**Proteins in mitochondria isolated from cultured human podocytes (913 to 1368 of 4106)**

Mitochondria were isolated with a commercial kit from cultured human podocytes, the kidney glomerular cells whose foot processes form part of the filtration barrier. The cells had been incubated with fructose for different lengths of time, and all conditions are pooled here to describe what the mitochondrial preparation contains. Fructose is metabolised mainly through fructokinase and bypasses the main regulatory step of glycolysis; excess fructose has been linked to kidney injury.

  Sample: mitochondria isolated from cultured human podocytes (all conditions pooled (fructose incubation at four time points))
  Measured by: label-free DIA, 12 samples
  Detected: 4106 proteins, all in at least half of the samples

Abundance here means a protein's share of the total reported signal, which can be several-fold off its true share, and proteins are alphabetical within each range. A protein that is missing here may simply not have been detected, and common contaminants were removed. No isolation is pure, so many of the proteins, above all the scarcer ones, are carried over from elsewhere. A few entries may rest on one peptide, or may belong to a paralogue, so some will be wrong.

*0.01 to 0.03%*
  AAAS — usual location: nucleus and nuclear pore complex
  AASS — usual location: mitochondrion
  ABCB1 — usual location: cell membrane and apical cell membrane
  ABCB7 — usual location: mitochondrion
  ABCB8 — usual location: mitochondrion
  ACAA1 — usual location: peroxisome
  ACAD8 — usual location: mitochondrion
  ACLY — usual location: cytoplasm and cytosol
  ACSF3 — usual location: mitochondrion
  ACSL1 — usual location: mitochondrion and peroxisome
  ADAM10 — usual location: cell membrane and Golgi
  ADAM17 — usual location: cell membrane
  ADD3 — usual location: cytoplasm and cytoskeleton
  ADGRE5 — usual location: cell membrane and secreted
  ADPGK — usual location: secreted
  AKAP1 — usual location: mitochondrion
  AKR1B1 — usual location: cytoplasm
  ALDH3A2 — usual location: microsome membrane and endoplasmic reticulum
  ALDH6A1 — usual location: mitochondrion
  ALDH9A1 — usual location: cytoplasm and cytosol
  AMPH — usual location: cytoplasmic vesicle and secretory vesicle
  APOL2 — usual location: cytoplasm
  ARF6 — usual location: cytoplasm and cytosol
  ARHGAP17 — usual location: membrane and cytoplasm
  ARL6IP1 — usual location: endomembrane system and endoplasmic reticulum
  ARMC10 — usual location: endoplasmic reticulum and mitochondrion
  ARMCX3 — usual location: mitochondrion and cytoplasm
  ARPC2 — usual location: cytoplasm and cytoskeleton
  ASB6 — usual location: cytoplasm
  ATL3 — usual location: endoplasmic reticulum
  ATP2B1/ATP2B4 — usual location: cell membrane and basolateral cell membrane
  ATP2B4 — usual location: cell membrane and cell projection
  ATP6AP1 — usual location: endoplasmic reticulum and cytoplasmic vesicle
  ATP6V0A1 — usual location: cytoplasmic vesicle and clathrin-coated vesicle membrane
  ATP6V1A — usual location: cytoplasm and cytosol
  ATP6V1B2 — usual location: apical cell membrane and melanosome
  ATP6V1G1 — usual location: apical cell membrane
  ATR — usual location: nucleus and chromosome
  AXL — usual location: cell membrane
  BAG2
  BAZ1B — usual location: nucleus
  BCAM — usual location: cell membrane
  BCKDK — usual location: mitochondrion
  BCL2L13 — usual location: mitochondrion and nucleus
  BCLAF1 — usual location: cytoplasm and nucleus
  BET1 — usual location: endoplasmic reticulum and Golgi
  BIN1 — usual location: nucleus and cytoplasm
  BLTP2 — usual location: cell membrane and endoplasmic reticulum
  BNIP3L — usual location: nucleus and endoplasmic reticulum
  BST1 — usual location: cell membrane
  CARS2 — usual location: mitochondrion
  CAV2 — usual location: nucleus and cytoplasm
  CCDC127
  CCDC134 — usual location: endoplasmic reticulum and secreted
  CD274 — usual location: cell membrane and early endosome membrane
  CD276 — usual location: membrane
  CD81 — usual location: cell membrane and basolateral cell membrane
  CD82 — usual location: cell membrane and cytoplasmic vesicle
  CDC5L — usual location: nucleus and cytoplasm
  CDIPT — usual location: endoplasmic reticulum and cell membrane
  CDK1 — usual location: nucleus and cytoplasm
  CDK5RAP3 — usual location: endoplasmic reticulum and cytoplasm
  CDKN1A — usual location: cytoplasm and nucleus
  CEPT1 — usual location: endoplasmic reticulum and nucleus
  CERS2 — usual location: endoplasmic reticulum
  CHCHD1 — usual location: mitochondrion and nucleus
  CHCHD6 — usual location: mitochondrion
  CHD4 — usual location: nucleus and cytoplasm
  CHP1 — usual location: nucleus and cytoplasm
  CKAP5 — usual location: cytoplasm and cytoskeleton
  CLCC1 — usual location: endoplasmic reticulum
  CLDN1 — usual location: cell junction and tight junction
  CLPTM1L — usual location: endoplasmic reticulum
  CLTCL1/CLTC — usual location: cytoplasmic vesicle membrane and membrane
  CNN3
  CNTNAP1 — usual location: membrane and cell junction
  COA7 — usual location: mitochondrion
  COL11A1 — usual location: secreted and extracellular space
  COL4A1 — usual location: secreted and extracellular space
  COMT — usual location: cytoplasm and cell membrane
  COQ9 — usual location: mitochondrion
  COX10 — usual location: mitochondrion
  COX15 — usual location: mitochondrion
  COX16 — usual location: mitochondrion
  COX6A1 — usual location: mitochondrion
  CPA4 — usual location: secreted
  CRTAP — usual location: secreted and extracellular space
  CSRP1 — usual location: nucleus
  CSRP2 — usual location: nucleus
  CUTA
  CYB561D2 — usual location: endoplasmic reticulum and cytoplasmic vesicle membrane
  CYB5B — usual location: mitochondrion
  CYP24A1 — usual location: mitochondrion
  CYP2S1 — usual location: endoplasmic reticulum and microsome membrane
  DAPK1 — usual location: cytoplasm and cytoskeleton
  DBT — usual location: mitochondrion
  DCXR — usual location: membrane
  DDRGK1 — usual location: endoplasmic reticulum
  DDX28 — usual location: nucleus and mitochondrion
  DDX42 — usual location: cytoplasm and nucleus
  DGLUCY — usual location: mitochondrion
  DHCR7 — usual location: endoplasmic reticulum
  DHRS4/DHRS4L2 — usual location: peroxisome and nucleus
  DHRS7 — usual location: endoplasmic reticulum
  DHX15/DHX16/DHX8 — usual location: nucleus and nucleolus
  DHX9 — usual location: nucleus and nucleoplasm
  DNAJA1 — usual location: membrane and cytoplasm
  DPM3 — usual location: endoplasmic reticulum
  DPYSL5 — usual location: cytoplasm
  DYSF — usual location: cell membrane and sarcolemma
  ECHDC1 — usual location: cytoplasm and cytosol
  ECSIT — usual location: cytoplasm and nucleus
  EDIL3 — usual location: secreted
  EEF1D — usual location: nucleus
  EEF2 — usual location: cytoplasm and nucleus
  EFNB1 — usual location: cell membrane and membrane raft
  EIF4A3 — usual location: nucleus and cytoplasm
  ELAC2 — usual location: mitochondrion and nucleus
  ELAVL1 — usual location: cytoplasm and nucleus
  EMC1 — usual location: endoplasmic reticulum
  EMC10 — usual location: endoplasmic reticulum and secreted
  EMC2 — usual location: endoplasmic reticulum
  EMC6 — usual location: endoplasmic reticulum
  EMC8 — usual location: endoplasmic reticulum
  ENO1 — usual location: cytoplasm and cell membrane
  ERBIN — usual location: cell junction and hemidesmosome
  ERGIC2 — usual location: endoplasmic reticulum and Golgi
  ERGIC3 — usual location: endoplasmic reticulum and Golgi
  ERLIN1 — usual location: endoplasmic reticulum
  ERO1A — usual location: endoplasmic reticulum and Golgi
  ESYT2 — usual location: cell membrane and endoplasmic reticulum
  EXOG — usual location: mitochondrion
  FADS2 — usual location: endoplasmic reticulum
  FAHD2A/FAHD2B — usual location: mitochondrion
  FAM210B — usual location: mitochondrion
  FAM98B — usual location: nucleus and cytoplasm
  FARP1 — usual location: cell membrane and synapse
  FBL — usual location: nucleus and nucleolus
  FHL2 — usual location: cytoplasm and nucleus
  FKBP3 — usual location: nucleus
  FKBP9 — usual location: endoplasmic reticulum
  FLAD1 — usual location: mitochondrion and cytoplasm
  FUBP1 — usual location: nucleus
  FUNDC2 — usual location: mitochondrion and nucleus
  FUS — usual location: nucleus
  FXN — usual location: mitochondrion and cytoplasm
  FYN/YES1/SRC — usual location: cytoplasm and nucleus
  GALNT1 — usual location: Golgi and secreted
  GALNT7 — usual location: Golgi
  GARS1 — usual location: cytoplasm and cell projection
  GATB — usual location: mitochondrion
  GCAT — usual location: mitochondrion and nucleus
  GDAP1 — usual location: mitochondrion and cytoplasm
  GFM2 — usual location: mitochondrion
  GLG1 — usual location: Golgi and cytoplasm
  GNG5/GNG5B — usual location: cell membrane
  GOLGA7 — usual location: Golgi
  GOLGB1 — usual location: Golgi
  GPAA1 — usual location: endoplasmic reticulum
  GPX8 — usual location: membrane
  GRHPR
  GTPBP10 — usual location: nucleus and nucleolus
  GTPBP8
  H3-7 — usual location: nucleus and chromosome
  HACL1 — usual location: peroxisome
  HAX1 — usual location: mitochondrion and endoplasmic reticulum
  HCFC1 — usual location: cytoplasm and nucleus
  HDHD3
  HKDC1 — usual location: cytoplasm and mitochondrion
  HMGN1 — usual location: nucleus and cytoplasm
  HNRNPA3 — usual location: nucleus
  HNRNPH1 — usual location: nucleus and nucleoplasm
  HNRNPL — usual location: nucleus and nucleoplasm
  HOGA1 — usual location: mitochondrion
  HSDL1 — usual location: mitochondrion
  HSPA1A/HSPA1B/HSPA1L — usual location: cytoplasm and nucleus
  IBA57 — usual location: mitochondrion
  IDH3G — usual location: mitochondrion
  IGF1R — usual location: cell membrane
  IGSF8 — usual location: cell membrane
  ILF2 — usual location: nucleus and nucleolus
  ILVBL — usual location: endoplasmic reticulum
  IQGAP1 — usual location: cell membrane and nucleus
  ISCA2 — usual location: mitochondrion
  ITGA2 — usual location: membrane
  ITGA5 — usual location: cell membrane and cell junction
  ITGB3 — usual location: cell membrane and cell projection
  JAK1 — usual location: endomembrane system
  KARS1 — usual location: cytoplasm and cytosol
  KIAA1191 — usual location: cytoplasm
  KYAT3
  LAMB1 — usual location: secreted and extracellular space
  LAMC1 — usual location: secreted and extracellular space
  LAMC2 — usual location: secreted and extracellular space
  LAMTOR1 — usual location: lysosome and late endosome membrane
  LAMTOR4 — usual location: lysosome
  LAMTOR5 — usual location: lysosome and cytoplasm
  LARS2 — usual location: mitochondrion
  LASP1 — usual location: cytoplasm and cell cortex
  LEMD2 — usual location: nucleus and cytoplasm
  LGALS1 — usual location: secreted and extracellular space
  LGALS3BP — usual location: secreted and extracellular space
  LLGL1 — usual location: early endosome membrane and Golgi
  LNPEP — usual location: cell membrane and secreted
  LRP10 — usual location: membrane and coated pit
  LRPAP1 — usual location: rough endoplasmic reticulum lumen and endoplasmic reticulum
  LSR — usual location: cell membrane and cell junction
  LYPLA1 — usual location: cytoplasm and cell membrane
  LYRM4 — usual location: mitochondrion and nucleus
  LYRM7 — usual location: mitochondrion
  MAIP1 — usual location: mitochondrion
  MAL2 — usual location: cell membrane and apical cell membrane
  MAN2A1 — usual location: Golgi
  MARCKS — usual location: cell membrane and cytoplasm
  MARS2 — usual location: mitochondrion
  MATR3 — usual location: nucleus
  MBOAT7 — usual location: endoplasmic reticulum
  MCCC1 — usual location: mitochondrion
  MCEE — usual location: mitochondrion
  MCM3 — usual location: nucleus and chromosome
  MCM5 — usual location: nucleus and chromosome
  MCM7 — usual location: nucleus and chromosome
  MCUB — usual location: mitochondrion
  MELTF — usual location: cell membrane
  MESD — usual location: endoplasmic reticulum
  MET — usual location: membrane and secreted
  METTL15 — usual location: mitochondrion
  MFF — usual location: mitochondrion and peroxisome
  MFN2 — usual location: mitochondrion
  MGAT1 — usual location: Golgi and cytoplasm
  MGAT2 — usual location: Golgi
  MICB — usual location: cell membrane
  MICU2 — usual location: mitochondrion
  MMAB — usual location: mitochondrion
  MMP14 — usual location: cell membrane and melanosome
  MPDU1 — usual location: membrane
  MPST — usual location: cytoplasm and mitochondrion
  MRPL10 — usual location: mitochondrion
  MRPL20 — usual location: mitochondrion
  MRPL3 — usual location: mitochondrion
  MRPL51 — usual location: mitochondrion
  MRPS12 — usual location: mitochondrion
  MT-ND1 — usual location: mitochondrion
  MTG1 — usual location: mitochondrion
  MTIF2 — usual location: mitochondrion
  MTNAP1 — usual location: mitochondrion
  MTPAP — usual location: cytoplasm and mitochondrion
  MXRA7 — usual location: membrane
  MYBBP1A — usual location: cytoplasm and nucleus
  MYDGF — usual location: secreted and endoplasmic reticulum
  MYLK — usual location: cytoplasm and cell projection
  MYO18B — usual location: cytoplasm and nucleus
  MYO19 — usual location: mitochondrion and cytoplasm
  MYO5A
  NADK2 — usual location: mitochondrion
  NCAM1 — usual location: cell membrane and secreted
  NDUFA3 — usual location: mitochondrion
  NDUFAB1 — usual location: mitochondrion
  NDUFAF7 — usual location: mitochondrion
  NENF — usual location: secreted and extracellular space
  NEXN — usual location: cytoplasm and cytoskeleton
  NF2 — usual location: cell projection and filopodium membrane
  NIPSNAP3A/NIPSNAP3B — usual location: cytoplasm and cytosol
  NLRX1 — usual location: mitochondrion
  NME6
  NOP56 — usual location: nucleus and nucleolus
  NOP58 — usual location: nucleus and nucleolus
  NPC1 — usual location: late endosome membrane and lysosome
  NSF — usual location: cytoplasm
  NT5DC3
  NUCB2 — usual location: Golgi and membrane
  NUDT19 — usual location: peroxisome
  NUDT21 — usual location: nucleus and cytoplasm
  NUMA1 — usual location: nucleus and nucleoplasm
  NUP210 — usual location: nucleus and nuclear pore complex
  NUP93 — usual location: nucleus and nuclear pore complex
  ORMDL3 — usual location: endoplasmic reticulum
  P4HA1 — usual location: endoplasmic reticulum
  PA2G4 — usual location: cytoplasm and nucleus
  PALS2 — usual location: membrane
  PARL — usual location: mitochondrion and nucleus
  PC — usual location: mitochondrion
  PCCA — usual location: mitochondrion
  PCCB — usual location: mitochondrion
  PCYOX1 — usual location: lysosome
  PDE12 — usual location: mitochondrion
  PDE8A
  PDF — usual location: mitochondrion
  PDIA5 — usual location: endoplasmic reticulum
  PDK3 — usual location: mitochondrion
  PDLIM7 — usual location: cytoplasm and cytoskeleton
  PDZK1IP1 — usual location: apical cell membrane
  PFN1 — usual location: cytoplasm and cytoskeleton
  PI4K2A — usual location: Golgi and membrane raft
  PICALM — usual location: cell membrane and membrane
  PIGBOS1 — usual location: mitochondrion
  PIGS — usual location: endoplasmic reticulum
  PLD3 — usual location: endoplasmic reticulum and lysosome
  PLIN3 — usual location: lipid droplet and endosome membrane
  PLOD3 — usual location: rough endoplasmic reticulum and endoplasmic reticulum
  PMS1 — usual location: nucleus
  PNPLA4 — usual location: mitochondrion
  PODXL — usual location: apical cell membrane and cell projection
  POLG — usual location: mitochondrion
  POLRMT — usual location: mitochondrion
  PON2 — usual location: membrane
  PPIC — usual location: cytoplasm
  PPP1CA — usual location: cytoplasm and nucleus
  PRDX1 — usual location: cytoplasm and melanosome
  PREB — usual location: endoplasmic reticulum and nucleus
  PRORP — usual location: mitochondrion
  PRPS2/PRPS1L1/PRPS1
  PSPC1 — usual location: nucleus and nucleolus
  PTPRA — usual location: cell membrane and cell junction
  PTRH1
  QPCTL — usual location: Golgi
  QRSL1 — usual location: mitochondrion
  QSOX2 — usual location: membrane and secreted
  RAB21 — usual location: endoplasmic reticulum and Golgi
  RAB23 — usual location: cell membrane and cytoplasm
  RAB32 — usual location: mitochondrion and cytoplasmic vesicle
  RAB9A/RAB9B — usual location: cell membrane and endoplasmic reticulum
  RABAC1 — usual location: cell membrane and cytoplasm
  RABL3
  RALB — usual location: cell membrane and midbody
  RARS2 — usual location: mitochondrion
  RBM14 — usual location: nucleus and nucleolus
  RBM4 — usual location: nucleus and nucleolus
  RCC1 — usual location: nucleus and chromosome
  RCC1L — usual location: mitochondrion
  RDX — usual location: cell membrane and cytoplasm
  RELL1 — usual location: cell membrane
  RER1 — usual location: Golgi
  RETREG3 — usual location: endoplasmic reticulum
  REXO2 — usual location: mitochondrion and cytoplasm
  RFTN1 — usual location: cell membrane and cytoplasm
  RGS19 — usual location: membrane
  RMND1 — usual location: mitochondrion
  RP2 — usual location: cell membrane and cell projection
  RPL30 — usual location: cytoplasm
  RPL35 — usual location: cytoplasm
  RPL36 — usual location: cytoplasm and cytosol
  RPL38 — usual location: cytoplasm
  RPS11 — usual location: cytoplasm and nucleus
  RPS14 — usual location: cytoplasm and nucleus
  RPS15 — usual location: cytoplasm
  RPS23 — usual location: cytoplasm and cytosol
  RPS27L
  RRBP1 — usual location: endoplasmic reticulum
  RRP1 — usual location: nucleus and nucleolus
  RSL1D1 — usual location: nucleus and nucleolus
  RUVBL1 — usual location: nucleus and nucleoplasm
  RUVBL2 — usual location: nucleus and nucleoplasm
  S100A10
  S100A6 — usual location: nucleus and cytoplasm
  SARNP — usual location: nucleus
  SCAMP2 — usual location: Golgi and recycling endosome membrane
  SCAMP3 — usual location: membrane
  SCAMP4 — usual location: membrane
  SCRIB — usual location: cell membrane and cell junction
  SDCBP — usual location: cell junction and focal adhesion
  SDF4 — usual location: Golgi and cytoplasm
  SEC62 — usual location: endoplasmic reticulum
  SEC63 — usual location: endoplasmic reticulum
  SEMA7A — usual location: cell membrane
  SEPTIN2 — usual location: cytoplasm and cytoskeleton
  SF3B2 — usual location: nucleus
  SF3B3 — usual location: nucleus
  SGPL1 — usual location: endoplasmic reticulum
  SIGMAR1 — usual location: nucleus and cytoplasmic vesicle
  SIRPA/SIRPG/SIRPB1 — usual location: membrane
  SLC16A1 — usual location: cell membrane and basolateral cell membrane
  SLC25A29 — usual location: mitochondrion
  SLC25A4 — usual location: mitochondrion and membrane
  SLC2A3/SLC2A14 — usual location: cell membrane and perikaryon
  SLC30A1 — usual location: cell membrane and basolateral cell membrane
  SLC30A9 — usual location: mitochondrion and nucleus
  SLC44A2 — usual location: cell membrane and mitochondrion
  SLC7A1 — usual location: cell membrane
  SMARCC1 — usual location: nucleus and cytoplasm
  SMC1A — usual location: nucleus and chromosome
  SMIM20 — usual location: mitochondrion and secreted
  SND1 — usual location: cytoplasm and nucleus
  SNRPB/SNRPN — usual location: cytoplasm and cytosol
  SNRPD2 — usual location: cytoplasm and cytosol
  SNU13 — usual location: nucleus and nucleolus
  SNX2/SNX1 — usual location: early endosome membrane and cell projection
  SOAT1 — usual location: endoplasmic reticulum
  SPR — usual location: cytoplasm
  SPRYD4
  SPTLC2 — usual location: endoplasmic reticulum
  SRPRB — usual location: endoplasmic reticulum
  SRRM2 — usual location: nucleus
  SRSF2/SRSF8 — usual location: nucleus and nucleoplasm
  SRSF7 — usual location: nucleus and cytoplasm
  STX12 — usual location: endosome membrane and Golgi
  STX7 — usual location: early endosome membrane
  STXBP3 — usual location: cytoplasm and cytosol
  SUOX — usual location: mitochondrion
  SUPV3L1 — usual location: nucleus and mitochondrion
  TAP1 — usual location: endoplasmic reticulum
  TDRKH — usual location: cytoplasm and mitochondrion
  TECR — usual location: endoplasmic reticulum
  TEX264 — usual location: endoplasmic reticulum and cytoplasmic vesicle
  THEM6 — usual location: secreted
  TIMM10 — usual location: mitochondrion
  TIMM10B — usual location: mitochondrion
  TIMM22 — usual location: mitochondrion
  TIMM29 — usual location: mitochondrion
  TIMMDC1 — usual location: mitochondrion
  TJP1 — usual location: cell membrane and cell junction
  TLN1/TLN2 — usual location: cell projection and ruffle membrane
  TM9SF1 — usual location: lysosome and cytoplasmic vesicle
  TM9SF2 — usual location: endosome membrane and Golgi
  TM9SF3 — usual location: membrane
  TMED1 — usual location: cell membrane and endoplasmic reticulum
  TMEM165 — usual location: Golgi
  TMEM263 — usual location: membrane
  TMEM33 — usual location: endoplasmic reticulum and melanosome
  TMEM41B — usual location: endoplasmic reticulum and endomembrane system
  TMEM43 — usual location: endoplasmic reticulum and nucleus
  TMEM70 — usual location: mitochondrion
  TMEM97 — usual location: rough endoplasmic reticulum membrane and nucleus
  TMLHE — usual location: mitochondrion
  TMOD3 — usual location: cytoplasm and cytoskeleton
  TOP2A — usual location: cytoplasm and nucleus
  TOR1AIP1 — usual location: nucleus
  TOR1AIP2 — usual location: endoplasmic reticulum and nucleus
  TOR4A — usual location: membrane
  TP53 — usual location: cytoplasm and nucleus
  TP53BP1 — usual location: nucleus and chromosome
  TPBG — usual location: cell membrane
  TPM3/TPM1 — usual location: cytoplasm and cytoskeleton
  TRIM28 — usual location: nucleus
  TSPO — usual location: mitochondrion
  TTC19 — usual location: mitochondrion
  TUBB3/TUBB6 — usual location: cytoplasm and cytoskeleton
  TUBB4B/TUBB2A/TUBB2B — usual location: cytoplasm and cytoskeleton
  TUSC3 — usual location: endoplasmic reticulum
  TUT4 — usual location: nucleus and cytoplasm
  UFL1 — usual location: endoplasmic reticulum and cytoplasm
  UGGT1 — usual location: endoplasmic reticulum
  UQCC1 — usual location: mitochondrion and cytoplasmic vesicle
  UQCC3 — usual location: mitochondrion
  VAMP8 — usual location: lysosome and early endosome membrane
  VN1R5 — usual location: cell membrane
  VWA8 — usual location: mitochondrion and peroxisome
  WARS2 — usual location: mitochondrion
  WDR18 — usual location: nucleus and nucleolus
  XRN2 — usual location: nucleus and nucleolus
  YIPF3 — usual location: cell membrane and cytoplasm
  YWHAB — usual location: cytoplasm and melanosome
  ZDHHC13 — usual location: Golgi and cytoplasmic vesicle membrane
  ZFPL1 — usual location: Golgi
  ZMPSTE24 — usual location: endoplasmic reticulum and nucleus
  ZNF207 — usual location: nucleus and chromosome